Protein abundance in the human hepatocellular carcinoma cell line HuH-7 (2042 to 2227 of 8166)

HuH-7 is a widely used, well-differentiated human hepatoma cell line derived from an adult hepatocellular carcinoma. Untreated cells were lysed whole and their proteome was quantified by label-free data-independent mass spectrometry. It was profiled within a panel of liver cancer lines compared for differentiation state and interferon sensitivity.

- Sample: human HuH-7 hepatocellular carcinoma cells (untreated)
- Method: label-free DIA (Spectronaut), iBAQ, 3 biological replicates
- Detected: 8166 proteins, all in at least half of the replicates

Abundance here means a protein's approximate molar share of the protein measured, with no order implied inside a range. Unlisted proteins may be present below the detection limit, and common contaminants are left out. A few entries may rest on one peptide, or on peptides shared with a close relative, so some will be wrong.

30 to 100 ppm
gene	protein id	description
AAMP	Q13685	Angio-associated migratory cell protein
AASDHPPT	Q9NRN7	L-aminoadipate-semialdehyde dehydrogenase-phosphopantetheinyl transferase
ABHD10	Q9NUJ1	Palmitoyl-protein thioesterase ABHD10, mitochondrial
ACACA	Q13085	Acetyl-CoA carboxylase 1
ACAD9	Q9H845	Complex I assembly factor ACAD9, mitochondrial
ACOT9	Q9Y305	Acyl-coenzyme A thioesterase 9, mitochondrial
ADPRS	Q9NX46	ADP-ribosylhydrolase ARH3
AFG2A	Q8NB90	ATPase family gene 2 protein homolog A
ALDH1L1	O75891	Cytosolic 10-formyltetrahydrofolate dehydrogenase
ARFGAP3	Q9NP61	ADP-ribosylation factor GTPase-activating protein 3
ARG2	P78540	Arginase-2, mitochondrial
ASAH1	Q13510	Acid ceramidase
ASF1A	Q9Y294	Histone chaperone ASF1A
ATP6V1F	Q16864	V-type proton ATPase subunit F
BNIP1	Q12981	Vesicle transport protein SEC20
BPHL	Q86WA6	Serine hydrolase BPHL
BYSL	Q13895	Bystin
CAB39	Q9Y376	Calcium-binding protein 39
CAD	P27708	Multifunctional protein CAD
CAP2	P40123	Adenylyl cyclase-associated protein 2
CARS1	P49589	Cysteine--tRNA ligase, cytoplasmic
CD63	P08962	CD63 antigen
CDC73	Q6P1J9	Parafibromin
CDCA3	Q99618	Cell division cycle-associated protein 3
CELF1	Q92879	CUGBP Elav-like family member 1
CEMIP2	Q9UHN6	Cell surface hyaluronidase CEMIP2
CETN2	P41208	Centrin-2
CGGBP1	Q9UFW8	CGG triplet repeat-binding protein 1
CGN	Q9P2M7	Cingulin
CHEK1	O14757	Serine/threonine-protein kinase Chk1
CHMP4A	Q9BY43	Charged multivesicular body protein 4a
CHRAC1	Q9NRG0	Chromatin accessibility complex protein 1
CIAPIN1	Q6FI81	Anamorsin
CLDN6	P56747	Claudin-6
CNOT3	O75175	CCR4-NOT transcription complex subunit 3
CNP	P09543	2',3'-cyclic-nucleotide 3'-phosphodiesterase
COMT	P21964	Catechol O-methyltransferase
COPS7A	Q9UBW8	COP9 signalosome complex subunit 7a
CPSF1	Q10570	Cleavage and polyadenylation specificity factor subunit 1
CSNK1D	P48730	Casein kinase I isoform delta
CTPS2	Q9NRF8	CTP synthase 2
CUTA	O60888	Protein CutA
CYFIP1	Q7L576	Cytoplasmic FMR1-interacting protein 1
CZIB	Q9NWV4	CXXC motif containing zinc binding protein
DHRS4	Q9BTZ2	Dehydrogenase/reductase SDR family member 4
DNAJC11	Q9NVH1	DnaJ homolog subfamily C member 11
DNAJC19	Q96DA6	Mitochondrial import inner membrane translocase subunit TIM14
DNAJC2	Q99543	DnaJ homolog subfamily C member 2
DNMT1	P26358	DNA (cytosine-5)-methyltransferase 1
EHHADH	Q08426	Peroxisomal bifunctional enzyme
EIF2B5	Q13144	Translation initiation factor eIF2B subunit epsilon
ELAC2	Q9BQ52	Zinc phosphodiesterase ELAC protein 2
ENPP1	P22413	Ectonucleotide pyrophosphatase/phosphodiesterase family member 1
EPS8	Q12929	Epidermal growth factor receptor kinase substrate 8
ERLIN1	O75477	Erlin-1
EXOSC10	Q01780	Exosome complex component 10
FAH	P16930	Fumarylacetoacetase
FAHD2A	Q96GK7	Oxaloacetate tautomerase FAHD2A, mitochondrial
FAM98B	Q52LJ0	Protein FAM98B
FIS1	Q9Y3D6	Mitochondrial fission 1 protein
FLII	Q13045	Protein flightless-1 homolog
FLOT2	Q14254	Flotillin-2
GADD45GIP1	Q8TAE8	Large ribosomal subunit protein mL64
GEMIN8	Q9NWZ8	Gem-associated protein 8
GLRX5	Q86SX6	Glutaredoxin-related protein 5, mitochondrial
GMNN	O75496	Geminin
GNA13	Q14344	Guanine nucleotide-binding protein subunit alpha-13
GOSR1	O95249	Golgi SNAP receptor complex member 1
GRIPAP1	Q4V328	GRIP1-associated protein 1
GTF3C5	Q9Y5Q8	General transcription factor 3C polypeptide 5
GULP1	Q9UBP9	PTB domain-containing engulfment adapter protein 1
HDAC2	Q92769	Histone deacetylase 2
HK2	P52789	Hexokinase-2
HLA-A	P04439	HLA class I histocompatibility antigen, A alpha chain
HPCAL1	P37235	Hippocalcin-like protein 1
HSP90AB4P	Q58FF6	Putative heat shock protein HSP 90-beta 4
HSPA14	Q0VDF9	Heat shock 70 kDa protein 14
IGF2	P01344	Insulin-like growth factor 2
ILKAP	Q9H0C8	Integrin-linked kinase-associated serine/threonine phosphatase 2C
KATNA1	O75449	Katanin p60 ATPase-containing subunit A1
KIAA1143	Q96AT1	Uncharacterized protein KIAA1143
KIF2A	O00139	Kinesin-like protein KIF2A
KPNA1	P52294	Importin subunit alpha-5
KRR1	Q13601	KRR1 small subunit processome component homolog
LAMTOR4	Q0VGL1	Ragulator complex protein LAMTOR4
LANCL1	O43813	Glutathione S-transferase LANCL1
LSM12	Q3MHD2	Protein LSM12
LYRM4	Q9HD34	LYR motif-containing protein 4
MAGED2	Q9UNF1	Melanoma-associated antigen D2
MAP4K4	O95819	Mitogen-activated protein kinase kinase kinase kinase 4
MBD3	O95983	Methyl-CpG-binding domain protein 3
MDP1	Q86V88	Magnesium-dependent phosphatase 1
METAP2	P50579	Methionine aminopeptidase 2
METTL3	Q86U44	N(6)-adenosine-methyltransferase catalytic subunit METTL3
MFAP1	P55081	Microfibrillar-associated protein 1
MGAT1	P26572	Alpha-1,3-mannosyl-glycoprotein 2-beta-N-acetylglucosaminyltransferase
MGME1	Q9BQP7	Mitochondrial genome maintenance exonuclease 1
MKI67	P46013	Proliferation marker protein Ki-67
MOB4	Q9Y3A3	MOB-like protein phocein
MRI1	Q9BV20	Methylthioribose-1-phosphate isomerase
MRPL28	Q13084	Large ribosomal subunit protein bL28m
MRPL37	Q9BZE1	Large ribosomal subunit protein mL37
MRPL45	Q9BRJ2	Large ribosomal subunit protein mL45
MRPL47	Q9HD33	Large ribosomal subunit protein uL29m
MRPL49	Q13405	Large ribosomal subunit protein mL49
MRPL9	Q9BYD2	Large ribosomal subunit protein bL9m
MRPS16	Q9Y3D3	Small ribosomal subunit protein bS16m
MRPS33	Q9Y291	Small ribosomal subunit protein mS33
MSH2	P43246	DNA mismatch repair protein Msh2
MSI1	O43347	RNA-binding protein Musashi homolog 1
MT-ATP8	P03928	ATP synthase F(0) complex subunit 8
MYO6	Q9UM54	Unconventional myosin-VI
NAPRT	Q6XQN6	Nicotinate phosphoribosyltransferase
NCAPH	Q15003	Condensin complex subunit 2
NCBP2	P52298	Nuclear cap-binding protein subunit 2
NDUFA10	O95299	NADH dehydrogenase [ubiquinone] 1 alpha subcomplex subunit 10, mitochondrial
NDUFA9	Q16795	NADH dehydrogenase [ubiquinone] 1 alpha subcomplex subunit 9, mitochondrial
NDUFAF4	Q9P032	NADH dehydrogenase [ubiquinone] 1 alpha subcomplex assembly factor 4
NDUFS6	O75380	NADH dehydrogenase [ubiquinone] iron-sulfur protein 6, mitochondrial
NNT	Q13423	NAD(P) transhydrogenase, mitochondrial
NSA2	O95478	Ribosome biogenesis protein NSA2 homolog
NUDT16	Q96DE0	U8 snoRNA-decapping enzyme
NUP153	P49790	Nuclear pore complex protein Nup153
NUP155	O75694	Nuclear pore complex protein Nup155
PAXX	Q9BUH6	Protein PAXX
PDE6D	O43924	Retinal rod rhodopsin-sensitive cGMP 3',5'-cyclic phosphodiesterase subunit delta
PIH1D1	Q9NWS0	PIH1 domain-containing protein 1
PLOD1	Q02809	Procollagen-lysine,2-oxoglutarate 5-dioxygenase 1
POLR1C	O15160	DNA-directed RNA polymerases I and III subunit RPAC1
POLR2C	P19387	DNA-directed RNA polymerase II subunit RPB3
PPP6R3	Q5H9R7	Serine/threonine-protein phosphatase 6 regulatory subunit 3
PRKAA1	Q13131	5'-AMP-activated protein kinase catalytic subunit alpha-1
PRKCD	Q05655	Protein kinase C delta type
PRPF31	Q8WWY3	U4/U6 small nuclear ribonucleoprotein Prp31
PRPSAP1	Q14558	Phosphoribosyl pyrophosphate synthase-associated protein 1
PRRC2C	Q9Y520	Protein PRRC2C
PTBP3	O95758	Polypyrimidine tract-binding protein 3
PTK2	Q05397	Focal adhesion kinase 1
PTPN2	P17706	Tyrosine-protein phosphatase non-receptor type 2
QTRT1	Q9BXR0	Queuine tRNA-ribosyltransferase catalytic subunit 1
RAB3D	O95716	Ras-related protein Rab-3D
RABL6	Q3YEC7	Rab-like protein 6
RAD21	O60216	Double-strand-break repair protein rad21 homolog
RAD23A	P54725	UV excision repair protein RAD23 homolog A
RBM4	Q9BWF3	RNA-binding protein 4
RFC2	P35250	Replication factor C subunit 2
RPAP3	Q9H6T3	RNA polymerase II-associated protein 3
RRM1	P23921	Ribonucleoside-diphosphate reductase large subunit
RRP15	Q9Y3B9	RRP15-like protein
SACM1L	Q9NTJ5	Phosphatidylinositol-3-phosphatase SAC1
SART1	O43290	U4/U6.U5 tri-snRNP-associated protein 1
SCARB2	Q14108	Lysosome membrane protein 2
SDF2L1	Q9HCN8	Stromal cell-derived factor 2-like protein 1
SELENBP1	Q13228	Methanethiol oxidase
SEPTIN10	Q9P0V9	Septin-10
SERPINB6	P35237	Serpin B6
SLC16A1	P53985	Monocarboxylate transporter 1
SLC25A20	O43772	Mitochondrial carnitine/acylcarnitine carrier protein
SLC25A22	Q9H936	Mitochondrial glutamate carrier 1
SLC25A24	Q6NUK1	Mitochondrial adenyl nucleotide antiporter SLC25A24
SLX9	Q9NSI2	Ribosome biogenesis protein SLX9 homolog
SMAD1	Q15797	Mothers against decapentaplegic homolog 1
SMAP2	Q8WU79	Stromal membrane-associated protein 2
SMARCA1	P28370	SWI/SNF-related matrix-associated actin-dependent regulator of chromatin subfamily A member 1
SPAG7	O75391	Sperm-associated antigen 7
SRP19	P09132	Signal recognition particle 19 kDa protein
SRXN1	Q9BYN0	Sulfiredoxin-1
STX3	Q13277	Syntaxin-3
STX5	Q13190	Syntaxin-5
SYNJ2BP	P57105	Synaptojanin-2-binding protein
TCOF1	Q13428	Treacle protein
THOP1	P52888	Thimet oligopeptidase
TIMM10	P62072	Mitochondrial import inner membrane translocase subunit Tim10
TMEM160	Q9NX00	Transmembrane protein 160
TOMM5	Q8N4H5	Mitochondrial import receptor subunit TOM5 homolog
TRMT6	Q9UJA5	tRNA (adenine(58)-N(1))-methyltransferase non-catalytic subunit TRM6
TSNAX	Q99598	Translin-associated protein X
TTC1	Q99614	Tetratricopeptide repeat protein 1
UBA6	A0AVT1	Ubiquitin-like modifier-activating enzyme 6
UBE2G2	P60604	Ubiquitin-conjugating enzyme E2 G2
UBL4A	P11441	Ubiquitin-like protein 4A
USP7	Q93009	Ubiquitin carboxyl-terminal hydrolase 7
UTRN	P46939	Utrophin
VAMP3	Q15836	Vesicle-associated membrane protein 3
WASF2	Q9Y6W5	Actin-binding protein WASF2
WBP2	Q969T9	WW domain-binding protein 2